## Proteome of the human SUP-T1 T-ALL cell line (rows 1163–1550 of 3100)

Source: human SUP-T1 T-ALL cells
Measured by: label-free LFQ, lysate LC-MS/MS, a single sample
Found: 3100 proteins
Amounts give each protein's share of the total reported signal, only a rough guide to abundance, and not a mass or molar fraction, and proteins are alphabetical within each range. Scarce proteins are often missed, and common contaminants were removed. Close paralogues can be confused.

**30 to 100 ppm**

| gene name | protein |
| --- | --- |
| AAGAB | Alpha- and gamma-adaptin-binding protein p34 |
| AAMP | Angio-associated migratory cell protein |
| AASDHPPT | L-aminoadipate-semialdehyde dehydrogenase-phosphopantetheinyl transferase |
| ACAA2 | 3-ketoacyl-CoA thiolase, mitochondrial |
| ACBD3 | Golgi resident protein GCP60 |
| ACO1/PDE2A | Cytoplasmic aconitate hydratase |
| ACOT13 | Acyl-coenzyme A thioesterase 13 |
| ACSL4 | Long-chain-fatty-acid--CoA ligase 4 |
| ADD1 | Alpha-adducin |
| ADI1 | Acireductone dioxygenase |
| ADK | Adenosine kinase |
| ADNP | Activity-dependent neuroprotector homeobox protein |
| AFG3L2/ANK2 | Mitochondrial inner membrane m-AAA protease component AFG3L2 |
| AGL | Glycogen debranching enzyme |
| ANXA1 | Annexin A1 |
| AP1G1 | AP-1 complex subunit gamma-1 |
| AP2M1 | AP-2 complex subunit mu |
| AP3B1/AP3B2 | AP-3 complex subunit beta-1 |
| AP3M1/AP3M2 | AP-3 complex subunit mu-1 |
| APMAP | Adipocyte plasma membrane-associated protein |
| APPL1 | DCC-interacting protein 13-alpha |
| AQR | RNA helicase aquarius |
| ARF5 | ADP-ribosylation factor 5 |
| ARHGAP1 | Rho GTPase-activating protein 1 |
| ARHGAP15 | Rho GTPase-activating protein 15 |
| ARPC1A | Actin-related protein 2/3 complex subunit 1A |
| ASF1A | Histone chaperone ASF1A |
| ASF1B | Histone chaperone ASF1B |
| ATOX1 | Copper transport protein ATOX1 |
| ATP5F1EP2/ATP5F1E | ATP synthase subunit epsilon-like protein, mitochondrial |
| ATP5ME | ATP synthase F(0) complex subunit e, mitochondrial |
| ATP5MF | ATP synthase F(0) complex subunit f, mitochondrial |
| ATP6V1B2/ATP6V1B1 | V-type proton ATPase subunit B, brain isoform |
| BCCIP | BRCA2 and CDKN1A-interacting protein |
| BDH2 | Dehydrogenase/reductase SDR family member 6 |
| BID | BH3-interacting domain death agonist |
| BOP1 | Ribosome biogenesis protein BOP1 |
| BTF3L4 | Transcription factor BTF3 homolog 4 |
| BYSL | Bystin |
| BZW2 | eIF5-mimic protein 1 |
| C12orf57 | Protein C10 |
| CAB39 | Calcium-binding protein 39 |
| CAPNS1/CAPNS2 | Calpain small subunit 1 |
| CARS1 | Cysteine--tRNA ligase, cytoplasmic |
| CASP2 | Caspase-2 |
| CASP3 | Caspase-3 |
| CAT | Catalase |
| CBL | E3 ubiquitin-protein ligase CBL |
| CCDC124 | Coiled-coil domain-containing protein 124 |
| CD2AP | CD2-associated protein |
| CD2BP2 | CD2 antigen cytoplasmic tail-binding protein 2 |
| CD3G | T-cell surface glycoprotein CD3 gamma chain |
| CDC73 | Parafibromin |
| CDK11A/CDK11B | Cyclin-dependent kinase 11A |
| CDK5 | Cyclin-dependent kinase 5 |
| CHAF1A | Chromatin assembly factor 1 subunit A |
| CHAF1B | Chromatin assembly factor 1 subunit B |
| CHD1L | Chromodomain-helicase-DNA-binding protein 1-like |
| CHMP4B | Charged multivesicular body protein 4b |
| CHTOP | Chromatin target of PRMT1 protein |
| CIAO1 | Probable cytosolic iron-sulfur protein assembly protein CIAO1 |
| CLASP2 | CLIP-associating protein 2 |
| CLIC4 | Chloride intracellular channel protein 4 |
| CLINT1 | Clathrin interactor 1 |
| CLPP | ATP-dependent Clp protease proteolytic subunit, mitochondrial |
| CLUH/PCDHAC2 | Clustered mitochondria protein homolog |
| CMPK1 | UMP-CMP kinase |
| CNBP | CCHC-type zinc finger nucleic acid binding protein |
| COMT | Catechol O-methyltransferase |
| COPS5 | COP9 signalosome complex subunit 5 |
| COPZ1 | Coatomer subunit zeta-1 |
| COX6C | Cytochrome c oxidase subunit 6C |
| CPNE1 | Copine-1 |
| CPSF1 | Cleavage and polyadenylation specificity factor subunit 1 |
| CPSF2 | Cleavage and polyadenylation specificity factor subunit 2 |
| CPVL | Probable serine carboxypeptidase CPVL |
| CSK | Tyrosine-protein kinase CSK |
| CSRP1 | Cysteine and glycine-rich protein 1 |
| CSTB | Cystatin-B |
| CSTF1 | Cleavage stimulation factor subunit 1 |
| CSTF2 | Cleavage stimulation factor subunit 2 |
| CSTF2T | Cleavage stimulation factor subunit 2 tau variant |
| CUL1 | Cullin-1 |
| CUL3 | Cullin-3 |
| CUTA | Protein CutA |
| DCAF1 | DDB1- and CUL4-associated factor 1 |
| DCXR | L-xylulose reductase |
| DDX41 | Probable ATP-dependent RNA helicase DDX41 |
| DDX47 | Probable ATP-dependent RNA helicase DDX47 |
| DFFA | DNA fragmentation factor subunit alpha |
| DHX30 | ATP-dependent RNA helicase DHX30 |
| DIABLO | Diablo IAP-binding mitochondrial protein |
| DIS3 | Exosome complex exonuclease RRP44 |
| DNAJC2 | DnaJ homolog subfamily C member 2 |
| DNPH1 | 5-hydroxymethyl-dUMP N-hydrolase |
| DPF2/DPF1/KAT6B | Zinc finger protein ubi-d4 |
| DUS3L | tRNA-dihydrouridine(47) synthase [NAD(P)(+)]-like |
| DYNLRB1/DYNLRB2 | Dynein light chain roadblock-type 1 |
| EBP | 3-beta-hydroxysteroid-Delta(8),Delta(7)-isomerase |
| ECHS1 | Enoyl-CoA hydratase, mitochondrial |
| ECI2 | Enoyl-CoA delta isomerase 2 |
| EEF1E1 | Eukaryotic translation elongation factor 1 epsilon-1 |
| EIF2B1 | Translation initiation factor eIF2B subunit alpha |
| EIF2B3 | Translation initiation factor eIF2B subunit gamma |
| EML4 | Echinoderm microtubule-associated protein-like 4 |
| ESYT1 | Extended synaptotagmin-1 |
| EXOSC10 | Exosome complex component 10 |
| EXOSC6 | Exosome complex component MTR3 |
| FAF1 | FAS-associated factor 1 |
| FAF2 | FAS-associated factor 2 |
| FAM120A/FAM120A2P | Constitutive coactivator of PPAR-gamma-like protein 1 |
| FAM136A | Protein FAM136A |
| FANCI | Fanconi anemia group I protein |
| FASTKD2 | FAST kinase domain-containing protein 2, mitochondrial |
| FIP1L1 | Pre-mRNA 3'-end-processing factor FIP1 |
| FLII | Protein flightless-1 homolog |
| FRG1 | Protein FRG1 |
| FTO | Alpha-ketoglutarate-dependent dioxygenase FTO |
| FTSJ3 | pre-rRNA 2'-O-ribose RNA methyltransferase FTSJ3 |
| FYB1 | FYN-binding protein 1 |
| GAMT | Guanidinoacetate N-methyltransferase |
| GBE1 | 1,4-alpha-glucan-branching enzyme |
| GCLC | Glutamate--cysteine ligase catalytic subunit |
| GCLM | Glutamate--cysteine ligase regulatory subunit |
| GEMIN5 | Gem-associated protein 5 |
| GGCT | Gamma-glutamylcyclotransferase |
| GLYR1 | Cytokine-like nuclear factor N-PAC |
| GNAS | Guanine nucleotide-binding protein G(s) subunit alpha isoforms short |
| GNL3 | Guanine nucleotide-binding protein-like 3 |
| GORASP2 | Golgi reassembly-stacking protein 2 |
| GTF2F1 | General transcription factor IIF subunit 1 |
| GTF2F2 | General transcription factor IIF subunit 2 |
| HACD3 | Very-long-chain (3R)-3-hydroxyacyl-CoA dehydratase 3 |
| HBS1L | HBS1-like protein |
| HDAC4/HDAC5 | Histone deacetylase 4 |
| HDDC2 | 5'-deoxynucleotidase HDDC2 |
| HDGFL2 | Hepatoma-derived growth factor-related protein 2 |
| HELLS | Lymphoid-specific helicase |
| HINT2 | Adenosine 5'-monophosphoramidase HINT2 |
| HK2/HK3/HKDC1 | Hexokinase-2 |
| HM13 | Signal peptide peptidase |
| HMOX2 | Heme oxygenase 2 |
| HNRNPH2 | Heterogeneous nuclear ribonucleoprotein H2 |
| HNRNPLL | Heterogeneous nuclear ribonucleoprotein L-like |
| HSD17B12 | Very-long-chain 3-oxoacyl-CoA reductase |
| HSPA4L | Heat shock 70 kDa protein 4L |
| IARS2 | Isoleucine--tRNA ligase, mitochondrial |
| IDE | Insulin-degrading enzyme |
| IDH1 | Isocitrate dehydrogenase [NADP] cytoplasmic |
| INPP5D/CLNK | Phosphatidylinositol 3,4,5-trisphosphate 5-phosphatase 1 |
| IPO9 | Importin-9 |
| ISOC1 | Isochorismatase domain-containing protein 1 |
| ITGA4 | Integrin alpha-4 |
| ITPR2 | Inositol 1,4,5-trisphosphate-gated calcium channel ITPR2 |
| JPT2 | Jupiter microtubule associated homolog 2 |
| KDM3B | Lysine-specific demethylase 3B |
| KIF22 | Kinesin-like protein KIF22 |
| KIF2C | Kinesin-like protein KIF2C |
| KIF4A/KIF4B/KIF6 | Chromosome-associated kinesin KIF4A |
| KIFC1 | Kinesin-like protein KIFC1 |
| KLC1 | Kinesin light chain 1 |
| KPNA1 | Importin subunit alpha-5 |
| KPNA3 | Importin subunit alpha-4 |
| KPNA4 | Importin subunit alpha-3 |
| KRI1 | Protein KRI1 homolog |
| LAMP2 | Lysosome-associated membrane glycoprotein 2 |
| LAMTOR1 | Ragulator complex protein LAMTOR1 |
| LRRC40 | Leucine-rich repeat-containing protein 40 |
| LSM14A | Protein LSM14 homolog A |
| LSM3 | U6 snRNA-associated Sm-like protein LSm3 |
| LSM4 | U6 snRNA-associated Sm-like protein LSm4 |
| LSM6 | U6 snRNA-associated Sm-like protein LSm6 |
| LSS | Lanosterol synthase |
| LYAR | Cell growth-regulating nucleolar protein |
| LYPLA1 | Acyl-protein thioesterase 1 |
| LZIC | Protein LZIC |
| M6PR | Cation-dependent mannose-6-phosphate receptor |
| MACF1 | Microtubule-actin cross-linking factor 1, isoforms 1/2/3/4/5 |
| MACROD1 | ADP-ribose glycohydrolase MACROD1 |
| MAP2K1 | Dual specificity mitogen-activated protein kinase kinase 1 |
| MCTS1 | Malignant T-cell-amplified sequence 1 |
| METAP2 | Methionine aminopeptidase 2 |
| MFAP1 | Microfibrillar-associated protein 1 |
| MIX23 | Protein MIX23 |
| MLEC | Malectin |
| MMS19 | MMS19 nucleotide excision repair protein homolog |
| MOV10 | Helicase MOV-10 |
| MRPL12 | Large ribosomal subunit protein bL12m |
| MRPS22 | Small ribosomal subunit protein mS22 |
| MT-ATP6 | ATP synthase F(0) complex subunit a |
| MTHFD2 | Bifunctional methylenetetrahydrofolate dehydrogenase/cyclohydrolase, mitochondrial |
| MYDGF | Myeloid-derived growth factor |
| MYH14 | Myosin-14 |
| NAA10/NAA11 | N-alpha-acetyltransferase 10 |
| NAA50 | N-alpha-acetyltransferase 50 |
| NAE1 | NEDD8-activating enzyme E1 regulatory subunit |
| NAGK | N-acetyl-D-glucosamine kinase |
| NANS | N-acetylneuraminate-9-phosphate synthase |
| NAPG | Gamma-soluble NSF attachment protein |
| NCAPG | Condensin complex subunit 3 |
| NCOA5 | Nuclear receptor coactivator 5 |
| NDUFA5 | NADH dehydrogenase [ubiquinone] 1 alpha subcomplex subunit 5 |
| NDUFA8 | NADH dehydrogenase [ubiquinone] 1 alpha subcomplex subunit 8 |
| NDUFA9 | NADH dehydrogenase [ubiquinone] 1 alpha subcomplex subunit 9, mitochondrial |
| NDUFB10 | NADH dehydrogenase [ubiquinone] 1 beta subcomplex subunit 10 |
| NDUFS3 | NADH dehydrogenase [ubiquinone] iron-sulfur protein 3, mitochondrial |
| NHP2 | H/ACA ribonucleoprotein complex subunit 2 |
| NIFK | MKI67 FHA domain-interacting nucleolar phosphoprotein |
| NIPSNAP1 | Protein NipSnap homolog 1 |
| NLE1 | Notchless protein homolog 1 |
| NOMO2/NOMO3 | BOS complex subunit NOMO2 |
| NOSIP | Nitric oxide synthase-interacting protein |
| NOTCH3 | Neurogenic locus notch homolog protein 3 |
| NTMT1 | N-terminal Xaa-Pro-Lys N-methyltransferase 1 |
| NUDCD2 | NudC domain-containing protein 2 |
| NUFIP2 | FMR1-interacting protein NUFIP2 |
| NUP133 | Nuclear pore complex protein Nup133 |
| NUP153 | Nuclear pore complex protein Nup153 |
| NUP160 | Nuclear pore complex protein Nup160 |
| NUP214 | Nuclear pore complex protein Nup214 |
| NXF1 | Nuclear RNA export factor 1 |
| OCIAD2 | OCIA domain-containing protein 2 |
| OGDH | 2-oxoglutarate dehydrogenase complex component E1 |
| OGT | UDP-N-acetylglucosamine--peptide N-acetylglucosaminyltransferase 110 kDa subunit |
| OPA1 | Dynamin-like GTPase OPA1, mitochondrial |
| P4HA1 | Prolyl 4-hydroxylase subunit alpha-1 |
| PAFAH1B2 | Platelet-activating factor acetylhydrolase IB subunit alpha2 |
| PAIP1 | Polyadenylate-binding protein-interacting protein 1 |
| PAPOLA/PAPOLB | Poly(A) polymerase alpha |
| PCM1 | Pericentriolar material 1 protein |
| PCNP | PEST proteolytic signal-containing nuclear protein |
| PDCL3 | Phosducin-like protein 3 |
| PDE12 | 2',5'-phosphodiesterase 12 |
| PELP1 | Proline-, glutamic acid- and leucine-rich protein 1 |
| PEPD | Xaa-Pro dipeptidase |
| PFDN6 | Prefoldin subunit 6 |
| PFKM | ATP-dependent 6-phosphofructokinase, muscle type |
| PGP | Glycerol-3-phosphate phosphatase |
| PITRM1 | Presequence protease, mitochondrial |
| PLCG1 | 1-phosphatidylinositol 4,5-bisphosphate phosphodiesterase gamma-1 |
| PLPBP | Pyridoxal phosphate homeostasis protein |
| PMPCA | Mitochondrial-processing peptidase subunit alpha |
| PMPCB | Mitochondrial-processing peptidase subunit beta |
| POGZ | Pogo transposable element with ZNF domain |
| POLD2 | DNA polymerase delta subunit 2 |
| POLDIP2 | Polymerase delta-interacting protein 2 |
| PPIF | Peptidyl-prolyl cis-trans isomerase F, mitochondrial |
| PPIL3 | Peptidyl-prolyl cis-trans isomerase-like 3 |
| PPP2R1B | Serine/threonine-protein phosphatase 2A 65 kDa regulatory subunit A beta isoform |
| PPP2R2A/PPP2R2C/PPP2R2B | Serine/threonine-protein phosphatase 2A 55 kDa regulatory subunit B alpha isoform |
| PPP4C | Serine/threonine-protein phosphatase 4 catalytic subunit |
| PPP4R2 | Serine/threonine-protein phosphatase 4 regulatory subunit 2 |
| PPP6R1 | Serine/threonine-protein phosphatase 6 regulatory subunit 1 |
| PPP6R3 | Serine/threonine-protein phosphatase 6 regulatory subunit 3 |
| PPT1 | Palmitoyl-protein thioesterase 1 |
| PQBP1 | Polyglutamine-binding protein 1 |
| PRKACB | cAMP-dependent protein kinase catalytic subunit beta |
| PRKCA/PRKCG | Protein kinase C alpha type |
| PRPF3 | U4/U6 small nuclear ribonucleoprotein Prp3 |
| PRPF38B | Pre-mRNA-splicing factor 38B |
| PRPS1 | Ribose-phosphate pyrophosphokinase 1 |
| PRRC2A | Protein PRRC2A |
| PSMB8 | Proteasome subunit beta type-8 |
| PSMD5 | 26S proteasome non-ATPase regulatory subunit 5 |
| PSMD9 | 26S proteasome non-ATPase regulatory subunit 9 |
| PSME3IP1 | PSME3-interacting protein |
| PTPN11 | Tyrosine-protein phosphatase non-receptor type 11 |
| PWP2 | Periodic tryptophan protein 2 homolog |
| PYGB | Glycogen phosphorylase, brain form |
| QNG1 | Queuosine 5'-phosphate N-glycosylase/hydrolase |
| RAB18 | Ras-related protein Rab-18 |
| RAB8A | Ras-related protein Rab-8A |
| RAD23A | UV excision repair protein RAD23 homolog A |
| RANBP3 | Ran-binding protein 3 |
| RANBP9 | Ran-binding protein 9 |
| RBM10 | RNA-binding protein 10 |
| RBM15 | RNA-binding protein 15 |
| RBM17 | Splicing factor 45 |
| RBX1 | E3 ubiquitin-protein ligase RBX1 |
| RCSD1 | CapZ-interacting protein |
| RDH11 | Retinol dehydrogenase 11 |
| RNPEP | Aminopeptidase B |
| RO60 | RNA-binding protein RO60 |
| RPIA | Ribose-5-phosphate isomerase |
| RPRD1B | Regulation of nuclear pre-mRNA domain-containing protein 1B |
| RPS15 | Small ribosomal subunit protein uS19 |
| RPS6KA3/RPS6KA6/MAST3/… | Ribosomal protein S6 kinase alpha-3 |
| RRBP1/NIN | Ribosome-binding protein 1 |
| RTN3 | Reticulon-3 |
| SAFB2 | Scaffold attachment factor B2 |
| SAP18 | Histone deacetylase complex subunit SAP18 |
| SATB1/SATB2 | DNA-binding protein SATB1 |
| SCAF8 | SR-related and CTD-associated factor 8 |
| SCAMP3 | Secretory carrier-associated membrane protein 3 |
| SCCPDH | Saccharopine dehydrogenase-like oxidoreductase |
| SCFD1 | Sec1 family domain-containing protein 1 |
| SDF2L1 | Stromal cell-derived factor 2-like protein 1 |
| SEC61A1/SEC61A2 | Protein transport protein Sec61 subunit alpha isoform 1 |
| SEH1L | Nucleoporin SEH1 |
| SERPINB9 | Serpin B9 |
| SF3A2 | Splicing factor 3A subunit 2 |
| SF3B5 | Splicing factor 3B subunit 5 |
| SLC29A1 | Equilibrative nucleoside transporter 1 |
| SLC2A1 | Solute carrier family 2, facilitated glucose transporter member 1 |
| SLTM | SAFB-like transcription modulator |
| SMAP | Small acidic protein |
| SMARCAD1 | SWI/SNF-related matrix-associated actin-dependent regulator of chromatin subfamily A containing DEAD/H box 1 |
| SMARCB1 | SWI/SNF-related matrix-associated actin-dependent regulator of chromatin subfamily B member 1 |
| SMARCD1 | SWI/SNF-related matrix-associated actin-dependent regulator of chromatin subfamily D member 1 |
| SNRPB2 | U2 small nuclear ribonucleoprotein B'' |
| SNRPG/SNRPGP15 | Small nuclear ribonucleoprotein G |
| SNW1 | SNW domain-containing protein 1 |
| SNX6/SNX32 | Sorting nexin-6 |
| SRPRB | Signal recognition particle receptor subunit beta |
| SRRM1 | Serine/arginine repetitive matrix protein 1 |
| SRSF4 | Serine/arginine-rich splicing factor 4 |
| SSR4 | Translocon-associated protein subunit delta |
| STAU1 | Double-stranded RNA-binding protein Staufen homolog 1 |
| STOML2 | Stomatin-like protein 2, mitochondrial |
| STT3A | Dolichyl-diphosphooligosaccharide--protein glycosyltransferase subunit STT3A |
| STT3B | Dolichyl-diphosphooligosaccharide--protein glycosyltransferase subunit STT3B |
| SUCLG1 | Succinate--CoA ligase [ADP/GDP-forming] subunit alpha, mitochondrial |
| SUGP2 | SURP and G-patch domain-containing protein 2 |
| SUZ12 | Polycomb protein SUZ12 |
| SYMPK | Symplekin |
| TACC3 | Transforming acidic coiled-coil-containing protein 3 |
| TBCD | Tubulin-specific chaperone D |
| TBL1XR1 | F-box-like/WD repeat-containing protein TBL1XR1 |
| TECR | Very-long-chain enoyl-CoA reductase |
| TERF2IP | Telomeric repeat-binding factor 2-interacting protein 1 |
| TFG | Protein TFG |
| THEMIS | Protein THEMIS |
| THOC3 | THO complex subunit 3 |
| THUMPD1 | THUMP domain-containing protein 1 |
| THYN1 | Thymocyte nuclear protein 1 |
| TIMM50 | Mitochondrial import inner membrane translocase subunit TIM50 |
| TIMM8B | Mitochondrial import inner membrane translocase subunit Tim8 B |
| TMEM109 | Voltage-gated monoatomic cation channel TMEM109 |
| TMEM33 | Transmembrane protein 33 |
| TMSB15B/TMSB15A | Thymosin beta-15B |
| TOMM20 | Mitochondrial import receptor subunit TOM20 homolog |
| TOR1AIP1 | Torsin-1A-interacting protein 1 |
| TP53 | Cellular tumor antigen p53 |
| TPD52L2 | Tumor protein D54 |
| TPX2 | Targeting protein for Xklp2 |
| TRA2A | Transformer-2 protein homolog alpha |
| TRIM25 | E3 ubiquitin/ISG15 ligase TRIM25 |
| TRMT10C | tRNA methyltransferase 10 homolog C |
| TSFM | Elongation factor Ts, mitochondrial |
| TSNAX | Translin-associated protein X |
| TUBG1/TUBG2 | Tubulin gamma-1 chain |
| TWF2 | Twinfilin-2 |
| TXLNA | Alpha-taxilin |
| TXNDC12 | Thioredoxin domain-containing protein 12 |
| UBA3 | NEDD8-activating enzyme E1 catalytic subunit |
| UBA5 | Ubiquitin-like modifier-activating enzyme 5 |
| UBE2D3 | Ubiquitin-conjugating enzyme E2 D3 |
| UBE2S | Ubiquitin-conjugating enzyme E2 S |
| UBE2T | Ubiquitin-conjugating enzyme E2 T |
| UBE2V2 | Ubiquitin-conjugating enzyme E2 variant 2 |
| UBL5 | Ubiquitin-like protein 5 |
| UBLCP1 | Ubiquitin-like domain-containing CTD phosphatase 1 |
| UCHL3 | Ubiquitin carboxyl-terminal hydrolase isozyme L3 |
| UFC1 | Ubiquitin-fold modifier-conjugating enzyme 1 |
| UFD1 | Ubiquitin recognition factor in ER-associated degradation protein 1 |
| UNC45A | Protein unc-45 homolog A |
| UPRT | Uracil phosphoribosyltransferase homolog |
| UQCRB | Cytochrome b-c1 complex subunit 7 |
| UQCRFS1/UQCRFS1P1 | Cytochrome b-c1 complex subunit Rieske, mitochondrial |
| USP10 | Ubiquitin carboxyl-terminal hydrolase 10 |
| USP11 | Ubiquitin carboxyl-terminal hydrolase 11 |
| VBP1 | Prefoldin subunit 3 |
| VPS26B | Vacuolar protein sorting-associated protein 26B |
| VPS29 | Vacuolar protein sorting-associated protein 29 |
| WBP11 | WW domain-binding protein 11 |
| WDR18 | WD repeat-containing protein 18 |
| WDR36 | WD repeat-containing protein 36 |
| WDR43 | WD repeat-containing protein 43 |
| WDR5 | WD repeat-containing protein 5 |
| XAB2 | Pre-mRNA-splicing factor SYF1 |
| XRCC1 | DNA repair protein XRCC1 |
| YKT6 | Synaptobrevin homolog YKT6 |
| YLPM1 | YLP motif-containing protein 1 |
| ZC3H11A | Zinc finger CCCH domain-containing protein 11A |
| ZC3H15 | Zinc finger CCCH domain-containing protein 15 |
| ZC3HAV1L | Zinc finger CCCH-type antiviral protein 1-like |
| ZFR | Zinc finger RNA-binding protein |
| ZRANB2 | Zinc finger Ran-binding domain-containing protein 2 |